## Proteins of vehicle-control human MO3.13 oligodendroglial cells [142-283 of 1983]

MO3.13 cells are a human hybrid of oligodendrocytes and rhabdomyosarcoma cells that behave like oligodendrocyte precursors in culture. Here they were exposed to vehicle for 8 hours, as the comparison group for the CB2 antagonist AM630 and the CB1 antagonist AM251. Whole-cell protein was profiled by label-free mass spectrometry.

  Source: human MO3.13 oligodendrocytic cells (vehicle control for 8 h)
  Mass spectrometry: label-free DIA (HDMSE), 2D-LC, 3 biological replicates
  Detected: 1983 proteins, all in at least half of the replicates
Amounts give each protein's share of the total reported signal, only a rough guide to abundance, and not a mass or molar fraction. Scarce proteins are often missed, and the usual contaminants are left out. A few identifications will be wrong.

Symbol	Description	Abundance (%)
GDI1	Rab GDP dissociation inhibitor alpha	0.14
PPA1/PPA2	Inorganic pyrophosphatase	0.13
PA2G4	Proliferation-associated protein 2G4	0.13
LAMB1	Laminin subunit beta-1	0.13
KPNB1/RUNDC3A/CCSER1	Importin subunit beta-1	0.13
VCP	Transitional endoplasmic reticulum ATPase	0.13
RUVBL1	RuvB-like 1	0.13
MIF	Macrophage migration inhibitory factor	0.13
SERBP1	SERPINE1 mRNA-binding protein 1	0.13
ESD	S-formylglutathione hydrolase	0.13
RPL11	Large ribosomal subunit protein uL5	0.13
HSPA9	Stress-70 protein, mitochondrial	0.13
ACOT7	Cytosolic acyl coenzyme A thioester hydrolase	0.13
RPLP2	Large ribosomal subunit protein P2	0.13
ANXA5	Annexin A5	0.13
FH	Fumarate hydratase, mitochondrial	0.13
HNRNPAB	Heterogeneous nuclear ribonucleoprotein A/B	0.13
SRSF7	Serine/arginine-rich splicing factor 7	0.12
RPS4X	Small ribosomal subunit protein eS4, X isoform	0.12
CCT4	T-complex protein 1 subunit delta	0.12
PFAS/ASXL3/NAPB	Phosphoribosylformylglycinamidine synthase	0.12
RPL7	Large ribosomal subunit protein uL30	0.12
PLEC	Plectin	0.12
HSPE1	10 kDa heat shock protein, mitochondrial	0.12
GDI2	Rab GDP dissociation inhibitor beta	0.12
NONO	Non-POU domain-containing octamer-binding protein	0.12
GAPVD1	GTPase-activating protein and VPS9 domain-containing protein 1	0.12
MAP2K1/MAP2K2	Dual specificity mitogen-activated protein kinase kinase 1	0.12
YWHAZ	14-3-3 protein zeta/delta	0.12
CENPF	Centromere protein F	0.12
TUBA8	Tubulin alpha-8 chain	0.12
RPLP0	Large ribosomal subunit protein uL10	0.12
UROD	Uroporphyrinogen decarboxylase	0.12
PPIB	Peptidyl-prolyl cis-trans isomerase B	0.12
RPL10A	Large ribosomal subunit protein uL1	0.11
CCT3/CDO1	T-complex protein 1 subunit gamma	0.11
AARS1	Alanine--tRNA ligase, cytoplasmic	0.11
ACTR1A	Alpha-centractin	0.11
PHB1	Prohibitin 1	0.11
NASP	Nuclear autoantigenic sperm protein	0.11
LGALS1	Galectin-1	0.11
PDIA4	Protein disulfide-isomerase A4	0.11
BTF3	Transcription factor BTF3	0.11
RPL21	Large ribosomal subunit protein eL21	0.11
UBA1	Ubiquitin-like modifier-activating enzyme 1	0.11
FLNC	Filamin-C	0.11
RPL27A	Large ribosomal subunit protein uL15	0.11
ZSWIM5	Zinc finger SWIM domain-containing protein 5	0.11
CFL1	Cofilin-1	0.11
EEF1D	Elongation factor 1-delta	0.11
YBX1	Y-box-binding protein 1	0.11
HINT1	Adenosine 5'-monophosphoramidase HINT1	0.11
ILF3	Interleukin enhancer-binding factor 3	0.11
PSMA1	Proteasome subunit alpha type-1	0.11
ACTG1	Actin, cytoplasmic 2	0.11
HNRNPH3	Heterogeneous nuclear ribonucleoprotein H3	0.11
PTBP1	Polypyrimidine tract-binding protein 1	0.11
TCP1	T-complex protein 1 subunit alpha	0.11
RPL19	Large ribosomal subunit protein eL19	0.11
ACTN1	Alpha-actinin-1	0.1
HNRNPDL	Heterogeneous nuclear ribonucleoprotein D-like	0.1
PRDX3	Thioredoxin-dependent peroxide reductase, mitochondrial	0.1
PPP2R1B	Serine/threonine-protein phosphatase 2A 65 kDa regulatory subunit A beta isoform	0.1
AHCY	Adenosylhomocysteinase	0.1
CDC37	Hsp90 co-chaperone Cdc37	0.1
HDGF	Hepatoma-derived growth factor	0.1
H2AZ2/H2AZ1	Histone H2A.V	0.099
ENAH	Protein enabled homolog	0.099
XRCC6	X-ray repair cross-complementing protein 6	0.099
PPP2R1A	Serine/threonine-protein phosphatase 2A 65 kDa regulatory subunit A alpha isoform	0.099
HSPA4	Heat shock 70 kDa protein 4	0.098
HMGB1	High mobility group protein B1	0.098
HNRNPF	Heterogeneous nuclear ribonucleoprotein F	0.098
IGFBP2	Insulin-like growth factor-binding protein 2	0.097
RBBP4	Histone-binding protein RBBP4	0.097
PCNA	Proliferating cell nuclear antigen	0.097
RPL31	Large ribosomal subunit protein eL31	0.097
RPLP1	Large ribosomal subunit protein P1	0.097
RPL15	Large ribosomal subunit protein eL15	0.097
PGAM1	Phosphoglycerate mutase 1	0.097
RACK1	Small ribosomal subunit protein RACK1	0.096
LRPPRC	Leucine-rich PPR motif-containing protein, mitochondrial	0.096
CAP1	Adenylyl cyclase-associated protein 1	0.094
TUFM	Elongation factor Tu, mitochondrial	0.094
RPS5	Small ribosomal subunit protein uS7	0.094
DPYSL2	Dihydropyrimidinase-related protein 2	0.092
NOMO3/NOMO1/NOMO2	BOS complex subunit NOMO3	0.092
YWHAG	14-3-3 protein gamma	0.092
NUP133	Nuclear pore complex protein Nup133	0.092
VDAC2	Non-selective voltage-gated ion channel VDAC2	0.091
PSAP	Prosaposin	0.091
ARF3/ARF1	ADP-ribosylation factor 3	0.091
MCM7	DNA replication licensing factor MCM7	0.091
RPL13	Large ribosomal subunit protein eL13	0.091
HNRNPR	Heterogeneous nuclear ribonucleoprotein R	0.09
AKR1B1/AKR1B15	Aldo-keto reductase family 1 member B1	0.09
TXNDC5	Thioredoxin domain-containing protein 5	0.09
STIP1	Stress-induced-phosphoprotein 1	0.09
HYOU1	Hypoxia up-regulated protein 1	0.089
PTPRD	Receptor-type tyrosine-protein phosphatase delta	0.088
HNRNPC/HNRNPCL3/HNRNPCL4	Heterogeneous nuclear ribonucleoproteins C1/C2	0.088
CDKN2A/CDKN2B	Cyclin-dependent kinase inhibitor 2A	0.087
FKBP4	Peptidyl-prolyl cis-trans isomerase FKBP4	0.087
RPS2	Small ribosomal subunit protein uS5	0.087
DYNLL1	Dynein light chain 1, cytoplasmic	0.087
CAPZA1	F-actin-capping protein subunit alpha-1	0.086
RNH1	Ribonuclease inhibitor	0.086
OXCT2	Succinyl-CoA:3-ketoacid coenzyme A transferase 2, mitochondrial	0.085
YWHAB	14-3-3 protein beta/alpha	0.085
SEPTIN2	Septin-2	0.084
RPL30	Large ribosomal subunit protein eL30	0.083
SRSF2	Serine/arginine-rich splicing factor 2	0.083
ERP29	Endoplasmic reticulum resident protein 29	0.083
NACA/NACAD/FRMD6-AS1/…	Nascent polypeptide-associated complex subunit alpha, muscle-specific form	0.082
PABPC4	Polyadenylate-binding protein 4	0.082
GPI	Glucose-6-phosphate isomerase	0.082
HNRNPUL1	Heterogeneous nuclear ribonucleoprotein U-like protein 1	0.082
RPL23A	Large ribosomal subunit protein uL23	0.082
PUF60	Poly(U)-binding-splicing factor PUF60	0.081
TUBA1C	Tubulin alpha-1C chain	0.081
OLA1	Obg-like ATPase 1	0.08
EIF4A3	Eukaryotic initiation factor 4A-III	0.08
HSPH1	Heat shock protein 105 kDa	0.08
DDT/DDTL	D-dopachrome decarboxylase	0.08
DDX1	ATP-dependent RNA helicase DDX1	0.079
CANX	Calnexin	0.079
RPS10	Small ribosomal subunit protein eS10	0.078
SRSF6	Serine/arginine-rich splicing factor 6	0.078
DDX39B	Spliceosome RNA helicase DDX39B	0.078
CTPS1	CTP synthase 1	0.077
H2BC1	Histone H2B type 1-A	0.077
SEPTIN9	Septin-9	0.077
DDX21	Nucleolar RNA helicase 2	0.076
VDAC1	Non-selective voltage-gated ion channel VDAC1	0.076
PRKAR1A/PRKAR1B	cAMP-dependent protein kinase type I-alpha regulatory subunit	0.076
DDX5	Probable ATP-dependent RNA helicase DDX5	0.076
MYH9	Myosin-9	0.076
PSMA6	Proteasome subunit alpha type-6	0.076
UGP2	UTP--glucose-1-phosphate uridylyltransferase	0.076
H2BC9/H2BC5/H2BC4/…	Histone H2B type 1-H	0.076
WWTR1	WW domain-containing transcription regulator protein 1	0.075
RPS24	Small ribosomal subunit protein eS24	0.074